mua-6 Intermediate filament protein ifa-2 in Caenorhabditis elegans

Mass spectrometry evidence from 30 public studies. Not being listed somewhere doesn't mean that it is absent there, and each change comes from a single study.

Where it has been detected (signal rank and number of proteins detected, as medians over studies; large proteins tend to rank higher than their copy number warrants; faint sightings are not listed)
- whole animal; rank 270 of 4300 (5 studies, 200 to 480)
- young adult; rank 260 of 3000 (4 studies, 140 to 360)
- L4 larva; rank 320 of 3800 (2 studies, 250 to 400)
- gravid adult; rank 380 of 3400 (1 study)
- whole organism; rank 440 of 3800 (7 studies, 24 to 780)
- whole body; rank 530 of 4900 (8 studies, middle half 410 to 670)
- adult worm; rank 490 of 2100 (1 study)
- whole worm; rank 720 of 1400 (1 study)

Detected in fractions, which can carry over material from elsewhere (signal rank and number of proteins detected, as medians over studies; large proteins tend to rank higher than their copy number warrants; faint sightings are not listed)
- whole-animal lysate, soluble fraction; rank 570 of 4000 (1 study)
- whole animal, insoluble fraction; rank 830 of 3900 (1 study)
- L4 larva, mitochondria; rank 1000 of 5900 (1 study)
- whole animal, polysomes; rank 840 of 2900 (1 study)

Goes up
- adult day 10 vs adult day 1, in single whole adult Caenorhabditis elegans worms: 2.4-fold (n=10)
- adult day 5 vs adult day 1, in single whole adult Caenorhabditis elegans worms: 1.8-fold (n=11)
- mobility class C vs mobility class B, in single whole aged Caenorhabditis elegans worms: 1.5-fold (n=10)
- day 6 vs day 0, wild type, in insoluble protein aggregates from Caenorhabditis elegans: 2.1-fold (n=3)
- day 5 vs day 1 of adulthood, wild type, in whole adult C. elegans worms: 2.3-fold (n=4)
- day 15 vs day 1 of adulthood, wild type, in whole adult C. elegans worms: 1.9-fold (n=4)
- adult day 12 vs adult day 2, both control RNAi, in whole adult Caenorhabditis elegans worms fed E. coli HT115: 1.8-fold (n=5)

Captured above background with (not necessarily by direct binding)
- anti-Lys48-linked polyubiquitin IP vs anti-FLAG control IP, in immunoprecipitates from wild-type Caenorhabditis elegans at day 5 of adulthood: 3.6-fold (n=3)
- GFP-BBLN-1 pull-down vs GFP alone, in anti-GFP pull-downs from Caenorhabditis elegans animals grown in liquid culture: quantified only in BBLN-1 bait (n=3)
- UV-crosslinked vs non-crosslinked oligo(dT) capture, wild type, in oligo(dT) pull-downs from young adult wild-type Caenorhabditis elegans worms: 8.7-fold (n=2)